TCDM_07422 (Flagellar attachment zone protein 1 conserved domain-containing protein) in Trypanosoma cruzi

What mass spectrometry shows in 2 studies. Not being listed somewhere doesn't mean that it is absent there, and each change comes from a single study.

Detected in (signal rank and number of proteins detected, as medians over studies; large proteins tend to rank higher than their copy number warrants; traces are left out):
• cultured cells: #1300 of 3400 (2 studies, 1100 to 1500)

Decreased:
• metacyclic trypomastigotes vs epimastigotes, in Trypanosoma cruzi Sylvio X10 metacyclic trypomastigotes purified from culture vs Trypanosoma cruzi Sylvio X10 epimastigotes from axenic culture: 1.7× (n=4)
• amastigotes vs epimastigotes, in Trypanosoma cruzi Sylvio X10 amastigotes purified from infected H9-C2 cardiomyocyte cultures vs Trypanosoma cruzi Sylvio X10 epimastigotes from axenic culture: 6.5× (n=4)
• cell-derived trypomastigotes vs epimastigotes, in Trypanosoma cruzi Sylvio X10 cell culture-derived trypomastigotes from infected H9-C2 cardiomyocyte cultures vs Trypanosoma cruzi Sylvio X10 epimastigotes from axenic culture: 6.9× (n=4)